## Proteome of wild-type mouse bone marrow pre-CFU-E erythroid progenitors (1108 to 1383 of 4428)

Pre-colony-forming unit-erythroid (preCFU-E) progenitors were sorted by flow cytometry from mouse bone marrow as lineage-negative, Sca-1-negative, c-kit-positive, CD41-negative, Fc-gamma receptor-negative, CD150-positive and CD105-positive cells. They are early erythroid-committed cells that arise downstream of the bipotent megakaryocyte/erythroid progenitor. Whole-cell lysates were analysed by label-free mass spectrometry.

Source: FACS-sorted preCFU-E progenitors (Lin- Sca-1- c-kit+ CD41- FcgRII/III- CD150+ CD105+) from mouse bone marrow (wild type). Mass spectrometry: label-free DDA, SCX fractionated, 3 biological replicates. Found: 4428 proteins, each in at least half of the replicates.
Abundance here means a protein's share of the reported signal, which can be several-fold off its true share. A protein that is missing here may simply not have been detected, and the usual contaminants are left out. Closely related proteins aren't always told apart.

• Uqcrh Cytochrome b-c1 complex subunit 6, mitochondrial — 0.012%
• Ppp2cb Serine/threonine-protein phosphatase 2A catalytic subunit beta isoform — 0.012%
• Zfr Zinc finger RNA-binding protein — 0.012%
• Gpx4 Phospholipid hydroperoxide glutathione peroxidase GPX4 — 0.012%
• Nampt Nicotinamide phosphoribosyltransferase — 0.012%
• Pak1ip1 p21-activated protein kinase-interacting protein 1 — 0.012%
• Myo18a Unconventional myosin-XVIIIa — 0.012%
• Atp6v1b2 V-type proton ATPase subunit B, brain isoform — 0.012%
• Add1 Alpha-adducin — 0.012%
• Pus1 Pseudouridylate synthase 1 homolog — 0.012%
• Ptrh2 Peptidyl-tRNA hydrolase 2, mitochondrial — 0.012%
• Pbdc1 Protein PBDC1 — 0.012%
• Trip12 E3 ubiquitin-protein ligase TRIP12 — 0.012%
• Dhfr Dihydrofolate reductase — 0.012%
• Lsm3 U6 snRNA-associated Sm-like protein LSm3 — 0.012%
• Bud31 Protein BUD31 homolog — 0.012%
• Rcc1 Regulator of chromosome condensation — 0.012%
• Chchd3 MICOS complex subunit Mic19 — 0.012%
• Gm2a Ganglioside GM2 activator — 0.012%
• Polr2c DNA-directed RNA polymerase II subunit RPB3 — 0.012%
• Sec24c SEC24 homolog C, COPII coat complex component — 0.012%
• Apip Methylthioribulose-1-phosphate dehydratase — 0.012%
• Abracl Costars family protein ABRACL — 0.012%
• Rbm17 Splicing factor 45 — 0.012%
• Dnm2 Dynamin-2 — 0.012%
• Ppie Peptidyl-prolyl cis-trans isomerase E — 0.012%
• Ap2b1 AP-2 complex subunit beta — 0.012%
• Edc4 Enhancer of mRNA-decapping protein 4 — 0.012%
• Glrx5 Glutaredoxin-related protein 5, mitochondrial — 0.012%
• Magohb Protein mago nashi homolog 2 — 0.012%
• Npc2 NPC intracellular cholesterol transporter 2 — 0.012%
• Cdkn2aip CDKN2A-interacting protein — 0.012%
• Memo1 Protein MEMO1 — 0.012%
• Ube2k Ubiquitin-conjugating enzyme E2 K — 0.012%
• Apool MICOS complex subunit Mic27 — 0.012%
• Irf2bp2 Interferon regulatory factor 2-binding protein 2 — 0.012%
• Psmb3 Proteasome subunit beta type-3 — 0.012%
• Nop10 H/ACA ribonucleoprotein complex subunit 3 — 0.012%
• Pbrm1 Protein polybromo-1 — 0.012%
• Pcnp PEST proteolytic signal-containing nuclear protein — 0.012%
• Dera Deoxyribose-phosphate aldolase — 0.012%
• Opa1 Dynamin-like GTPase OPA1, mitochondrial — 0.012%
• Pycr2 Pyrroline-5-carboxylate reductase 2 — 0.011%
• Decr1 2,4-dienoyl-CoA reductase [(3E)-enoyl-CoA-producing], mitochondrial — 0.011%
• Wdr43 WD repeat-containing protein 43 — 0.011%
• Erap1 Endoplasmic reticulum aminopeptidase 1 — 0.011%
• Polr2e DNA-directed RNA polymerases I, II, and III subunit RPABC1 — 0.011%
• Baz1a Bromodomain adjacent to zinc finger domain protein 1A — 0.011%
• Rab6a/Rab6b Ras-related protein Rab-6A — 0.011%
• Prim2 DNA primase large subunit — 0.011%
• Erp29 Endoplasmic reticulum resident protein 29 — 0.011%
• Adrm1 Proteasomal ubiquitin receptor ADRM1 — 0.011%
• Nmt1 Glycylpeptide N-tetradecanoyltransferase 1 — 0.011%
• Fto Alpha-ketoglutarate-dependent dioxygenase FTO — 0.011%
• Mdn1 Midasin — 0.011%
• Rexo2 Oligoribonuclease, mitochondrial — 0.011%
• Nfatc2ip NFATC2-interacting protein — 0.011%
• Mri1 Methylthioribose-1-phosphate isomerase — 0.011%
• Gadd45gip1 Large ribosomal subunit protein mL64 — 0.011%
• Dtymk Thymidylate kinase — 0.011%
• Efhd2 EF-hand domain-containing protein D2 — 0.011%
• Gcc2 GRIP and coiled-coil domain-containing protein 2 — 0.011%, found in 2 of 3
• Naa40 N-alpha-acetyltransferase 40 — 0.011%
• Slc25a4 ADP/ATP translocase 1 — 0.011%
• Ctbp1 C-terminal-binding protein 1 — 0.011%
• Dynlrb1 Dynein light chain roadblock-type 1 — 0.011%
• Anxa4 Annexin A4 — 0.011%
• Zc3hav1 Zinc finger CCCH-type antiviral protein 1 — 0.011%
• Smap2 Stromal membrane-associated protein 2 — 0.011%
• Prpsap1 Phosphoribosyl pyrophosphate synthase-associated protein 1 — 0.011%
• Uqcrb Cytochrome b-c1 complex subunit 7 — 0.011%
• Tgtp1 T-cell-specific guanine nucleotide triphosphate-binding protein 1 — 0.011%
• Hibch 3-hydroxyisobutyryl-CoA hydrolase, mitochondrial — 0.011%
• Cope Coatomer subunit epsilon — 0.011%
• Tmod3 Tropomodulin-3 — 0.011%
• Celf2 CUGBP Elav-like family member 2 — 0.011%
• Rab14 Ras-related protein Rab-14 — 0.011%
• Cyrib CYFIP-related Rac1 interactor B — 0.011%
• Erp44 Endoplasmic reticulum resident protein 44 — 0.011%
• Zc3h13 Zinc finger CCCH domain-containing protein 13 — 0.011%
• Slc25a21 Mitochondrial 2-oxodicarboxylate carrier — 0.011%
• Sf3a2 Splicing factor 3A subunit 2 — 0.011%
• Xab2 Pre-mRNA-splicing factor SYF1 — 0.011%
• Dctn1 Dynactin subunit 1 — 0.011%
• Gps1 COP9 signalosome complex subunit 1 — 0.011%
• Naxe NAD(P)H-hydrate epimerase — 0.011%
• Ociad1 OCIA domain-containing protein 1 — 0.011%
• Ankhd1 Ankyrin repeat and KH domain containing 1 — 0.011%
• Sec23b Protein transport protein Sec23B — 0.011%
• Pold3 DNA polymerase delta subunit 3 — 0.011%
• Seh1l Nucleoporin SEH1 — 0.011%
• Kpna3 Importin subunit alpha-4 — 0.011%
• Sephs1 Selenide, water dikinase 1 — 0.011%
• Galnt1 Polypeptide N-acetylgalactosaminyltransferase 1 — 0.011%
• Nol8 Nucleolar protein 8 — 0.011%
• H1-0 Histone H1.0 — 0.011%
• Hpf1 Histone PARylation factor 1 — 0.011%
• Rfc1 Replication factor C subunit 1 — 0.011%
• Dgkz Diacylglycerol kinase zeta — 0.011%
• Nucks1 Nuclear ubiquitous casein and cyclin-dependent kinase substrate 1 — 0.011%
• Mphosph10 U3 small nucleolar ribonucleoprotein protein MPP10 — 0.011%
• Necap2 Adaptin ear-binding coat-associated protein 2 — 0.011%
• Rrp9 U3 small nucleolar RNA-interacting protein 2 — 0.011%
• Uqcrfs1 Cytochrome b-c1 complex subunit Rieske, mitochondrial — 0.011%
• Epb41 Protein 4.1 — 0.011%
• Apbb1ip Amyloid beta A4 precursor protein-binding family B member 1-interacting protein — 0.011%
• Ppp5c Serine/threonine-protein phosphatase 5 — 0.011%
• Bcap31 B-cell receptor-associated protein 31 — 0.011%
• Rnmt mRNA cap guanine-N(7) methyltransferase — 0.011%
• Letm1 Mitochondrial proton/calcium exchanger protein — 0.011%
• Pycard Apoptosis-associated speck-like protein containing a CARD — 0.011%
• Brix1 Ribosome biogenesis protein BRX1 homolog — 0.011%
• Nmral1 NmrA-like family domain-containing protein 1 — 0.011%
• Sbds Ribosome maturation protein SBDS — 0.011%
• Usp48 Ubiquitin carboxyl-terminal hydrolase 48 — 0.011%
• Stxbp2 Syntaxin-binding protein 2 — 0.011%
• Stk26 Serine/threonine-protein kinase 26 — 0.011%
• Tapbp Tapasin — 0.011%
• Sf3b4 Splicing factor 3B subunit 4 — 0.011%
• Sin3a Paired amphipathic helix protein Sin3a — 0.01%
• Rpa2 Replication protein A 32 kDa subunit — 0.01%
• Zpr1 Zinc finger protein ZPR1 — 0.01%
• Prp4k Serine/threonine-protein kinase PRP4 homolog — 0.01%
• Mtarc2 Mitochondrial amidoxime reducing component 2 — 0.01%
• Zc3h15 Zinc finger CCCH domain-containing protein 15 — 0.01%
• Rab5c Ras-related protein Rab-5C — 0.01%
• Rab1b Ras-related protein Rab-1B — 0.01%
• Atp5f1d ATP synthase F(1) complex subunit delta, mitochondrial — 0.01%
• Sltm SAFB-like transcription modulator — 0.01%
• Prim1 DNA primase small subunit — 0.01%
• Gfi1b Zinc finger protein Gfi-1b — 0.01%
• Ythdf1 YTH domain-containing family protein 1 — 0.01%
• Zranb2 Zinc finger Ran-binding domain-containing protein 2 — 0.01%
• Glyr1 Cytokine-like nuclear factor N-PAC — 0.01%
• Prrc2a Protein PRRC2A — 0.01%
• Gpd2 Glycerol-3-phosphate dehydrogenase, mitochondrial — 0.01%
• Srsf5 Serine/arginine-rich splicing factor 5 — 0.01%
• Pgrmc1 Membrane-associated progesterone receptor component 1 — 0.01%
• Xrcc6 X-ray repair cross-complementing protein 6 — 0.01%
• Dync1i2 Cytoplasmic dynein 1 intermediate chain 2 — 0.01%
• Lgals3bp Galectin-3-binding protein — 0.01%
• Eml2 Echinoderm microtubule-associated protein-like 2 — 0.01%
• Gtf2f2 General transcription factor IIF subunit 2 — 0.01%
• Cenpv Centromere protein V — 0.01%
• Gfm1 Elongation factor G, mitochondrial — 0.01%
• Ddx3y ATP-dependent RNA helicase DDX3Y — 0.01%
• Scfd1 Sec1 family domain-containing protein 1 — 0.01%
• Ddx47 Probable ATP-dependent RNA helicase DDX47 — 0.01%
• Srp14 Signal recognition particle 14 kDa protein — 0.01%
• Exosc10 Exosome complex component 10 — 0.01%
• Pdxk Pyridoxal kinase — 0.01%
• Ik Protein Red — 0.01%
• Clint1 Clathrin interactor 1 — 0.01%
• Manf Mesencephalic astrocyte-derived neurotrophic factor — 0.01%
• Ppp1r7 Protein phosphatase 1 regulatory subunit 7 — 0.01%
• Ap2a1 AP-2 complex subunit alpha-1 — 0.01%
• Siglec1 Sialoadhesin — 0.01%
• Utp18 U3 small nucleolar RNA-associated protein 18 homolog — 0.01%
• Grpel1 GrpE protein homolog 1, mitochondrial — 0.01%
• Pold2 DNA polymerase delta subunit 2 — 0.01%
• Dnpep Aspartyl aminopeptidase — 0.01%
• Lrrfip1 Leucine-rich repeat flightless-interacting protein 1 — 0.01%
• Ctsb Cathepsin B — 0.01%
• Pfdn2 Prefoldin subunit 2 — 0.01%
• Dynll2 Dynein light chain 2, cytoplasmic — 0.01%
• Mocs3 Adenylyltransferase and sulfurtransferase MOCS3 — 0.01%
• Usp4 Ubiquitin carboxyl-terminal hydrolase 4 — 0.01%
• Ppp1cb Serine/threonine-protein phosphatase PP1-beta catalytic subunit — 0.01%
• Sumo1 Small ubiquitin-related modifier 1 — 0.01%
• Ufm1 Ubiquitin-fold modifier 1 — 0.01%
• Atp5pb ATP synthase peripheral stalk subunit b, mitochondrial — 0.01%
• Lamp2 Lysosome-associated membrane glycoprotein 2 — 0.0099%
• Eefsec Selenocysteine-specific elongation factor — 0.0099%
• Vav1 Proto-oncogene vav — 0.0099%
• Uso1 General vesicular transport factor p115 — 0.0099%
• Npepps Puromycin-sensitive aminopeptidase — 0.0099%
• Usp10 Ubiquitin carboxyl-terminal hydrolase 10 — 0.0099%
• Timm44 Mitochondrial import inner membrane translocase subunit TIM44 — 0.0099%
• Bin2 Bridging integrator 2 — 0.0099%
• Glg1 Golgi apparatus protein 1 — 0.0099%
• Rab10 Ras-related protein Rab-10 — 0.0098%
• Clns1a Methylosome subunit pICln — 0.0098%
• Tomm22 Mitochondrial import receptor subunit TOM22 homolog — 0.0098%
• Usp39 Ubiquitin carboxyl-terminal hydrolase 39 — 0.0098%
• Ncor1 Nuclear receptor corepressor 1 — 0.0098%
• Hdac1 Histone deacetylase 1 — 0.0098%
• Pym1 Partner of Y14 and mago — 0.0098%
• Gfus GDP-L-fucose synthase — 0.0098%
• Bcl2l13 Bcl-2-like protein 13 — 0.0098%
• Rbm26 RNA-binding protein 26 — 0.0098%
• Taok3 Serine/threonine-protein kinase TAO3 — 0.0098%
• Rpl22l1 Ribosomal protein eL22-like 1 — 0.0098%
• Ppp1ca Serine/threonine-protein phosphatase PP1-alpha catalytic subunit — 0.0097%
• Coro7 Coronin-7 — 0.0097%
• Rcor1 REST corepressor 1 — 0.0097%
• Pdcd5 Programmed cell death protein 5 — 0.0097%
• Tial1 Nucleolysin TIAR — 0.0097%
• Ctdp1 RNA polymerase II subunit A C-terminal domain phosphatase — 0.0097%
• Uchl5 Ubiquitin carboxyl-terminal hydrolase isozyme L5 — 0.0097%
• Sptan1 Spectrin alpha chain, non-erythrocytic 1 — 0.0097%
• Wdr77 Methylosome protein WDR77 — 0.0097%
• Lman1 Protein ERGIC-53 — 0.0097%
• Ubqln1 Ubiquilin-1 — 0.0097%
• Mt2 Metallothionein-2 — 0.0097%
• Heatr3 HEAT repeat-containing protein 3 — 0.0096%
• Cebpz CCAAT/enhancer-binding protein zeta — 0.0096%
• Psmd9 26S proteasome non-ATPase regulatory subunit 9 — 0.0096%
• Timm50 Mitochondrial import inner membrane translocase subunit TIM50 — 0.0096%
• Gstm1 Glutathione S-transferase Mu 1 — 0.0096%
• Lars2 Probable leucine--tRNA ligase, mitochondrial — 0.0096%
• Acat2 Acetyl-CoA acetyltransferase, cytosolic — 0.0096%
• Snx2 Sorting nexin-2 — 0.0096%
• Bcat2 Branched-chain-amino-acid aminotransferase, mitochondrial — 0.0095%
• Nol10 Nucleolar protein 10 — 0.0095%
• Cul4b Cullin-4B — 0.0095%
• Bop1 Ribosome biogenesis protein BOP1 — 0.0095%
• Jpt1 Jupiter microtubule associated homolog 1 — 0.0095%
• Bzw2 eIF5-mimic protein 1 — 0.0095%
• Sh3glb1 Endophilin-B1 — 0.0095%
• Acaa1a/Acaa1b 3-ketoacyl-CoA thiolase A, peroxisomal — 0.0094%
• Dmd Dystrophin — 0.0094%
• Rfc3 Replication factor C subunit 3 — 0.0094%
• Psmb10 Proteasome subunit beta type-10 — 0.0094%
• Got1 Aspartate aminotransferase, cytoplasmic — 0.0094%
• S100a11 Protein S100-A11 — 0.0094%
• Vcpip1 Deubiquitinating protein VCPIP1 — 0.0094%
• Ctps1 CTP synthase 1 — 0.0094%
• Pum1 Pumilio homolog 1 — 0.0093%
• Ppp1r9b Neurabin-2 — 0.0093%
• Rbm22 Pre-mRNA-splicing factor RBM22 — 0.0093%
• Hibadh 3-hydroxyisobutyrate dehydrogenase, mitochondrial — 0.0093%
• Cpne2 Copine-2 — 0.0093%
• Macrod1 ADP-ribose glycohydrolase MACROD1 — 0.0093%
• Wapl Wings apart-like protein homolog — 0.0093%
• Rif1 Telomere-associated protein RIF1 — 0.0093%
• Cops5 COP9 signalosome complex subunit 5 — 0.0093%
• Elp1 Elongator complex protein 1 — 0.0093%
• Ctsz Cathepsin Z — 0.0092%
• Cpsf3 Cleavage and polyadenylation specificity factor subunit 3 — 0.0092%
• Tbl1x F-box-like/WD repeat-containing protein TBL1X — 0.0092%
• Polr1a DNA-directed RNA polymerase I subunit RPA1 — 0.0092%
• Vps4b Vacuolar protein sorting-associated protein 4B — 0.0092%
• Carm1 Histone-arginine methyltransferase CARM1 — 0.0092%
• Akr7a2 Aflatoxin B1 aldehyde reductase member 2 — 0.0092%
• Ythdf2 YTH domain-containing family protein 2 — 0.0092%
• Sp110 Sp110 nuclear body protein — 0.0092%
• Znrd2 Protein ZNRD2 — 0.0092%
• Psmb6 Proteasome subunit beta type-6 — 0.0092%
• Emg1 Ribosomal RNA small subunit methyltransferase NEP1 — 0.0092%
• Slc25a1 Tricarboxylate transport protein, mitochondrial — 0.0091%
• Rab18 Ras-related protein Rab-18 — 0.0091%
• Dpy30 Protein dpy-30 homolog — 0.0091%
• Pgp Glycerol-3-phosphate phosphatase — 0.0091%
• Cstf3 Cleavage stimulation factor subunit 3 — 0.0091%
• Stag2 Cohesin subunit SA-2 — 0.0091%
• Ndufb9 NADH dehydrogenase [ubiquinone] 1 beta subcomplex subunit 9 — 0.0091%
• Fubp3 Far upstream element (FUSE) binding protein 3 — 0.0091%
• Gtf2f1 General transcription factor IIF subunit 1 — 0.0091%
• Hmgcl Hydroxymethylglutaryl-CoA lyase, mitochondrial — 0.0091%
• Trmt6 tRNA (adenine(58)-N(1))-methyltransferase non-catalytic subunit TRM6 — 0.009%
• Mecr Enoyl-[acyl-carrier-protein] reductase, mitochondrial — 0.009%
• Thoc1 THO complex subunit 1 — 0.009%
• Steap3 Metalloreductase STEAP3 — 0.009%
• Ndufv2 NADH dehydrogenase [ubiquinone] flavoprotein 2, mitochondrial — 0.009%
• Champ1 Chromosome alignment-maintaining phosphoprotein 1 — 0.009%
• Idh1 Isocitrate dehydrogenase [NADP] cytoplasmic — 0.009%
• Mapk14 Mitogen-activated protein kinase 14 — 0.0089%
• Creb1 Cyclic AMP-responsive element-binding protein 1 — 0.0089%
• Eif2b3 Translation initiation factor eIF2B subunit gamma — 0.0089%
• Sgta Small glutamine-rich tetratricopeptide repeat-containing protein alpha — 0.0089%
• Gng12 Guanine nucleotide-binding protein G(I)/G(S)/G(O) subunit gamma-12 — 0.0089%
• Dap3 Small ribosomal subunit protein mS29 — 0.0089%
• Adi1 Acireductone dioxygenase — 0.0089%
• Isoc1 Isochorismatase domain-containing protein 1 — 0.0089%
• Rab8a Ras-related protein Rab-8A — 0.0089%
• Acss2 Acetyl-coenzyme A synthetase, cytoplasmic — 0.0089%